**peptidyl-tRNA hydrolase (ptrhd1) in Danio rerio [Q5RIN6]**

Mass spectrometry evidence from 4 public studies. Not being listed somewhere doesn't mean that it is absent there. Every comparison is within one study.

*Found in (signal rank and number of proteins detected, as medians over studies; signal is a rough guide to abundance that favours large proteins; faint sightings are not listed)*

- larval trunk | rank 2500 of 5700 (1 study)
- PAC2 cells | rank 2900 of 6400 (1 study)
- ventricle | rank 2600 of 5000 (1 study)
- atrium | rank 2900 of 5300 (1 study)

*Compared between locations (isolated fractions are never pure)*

- lens of adult wild-type AB zebrafish | lens nucleus vs lens cortex | 1.9-fold higher (n=3)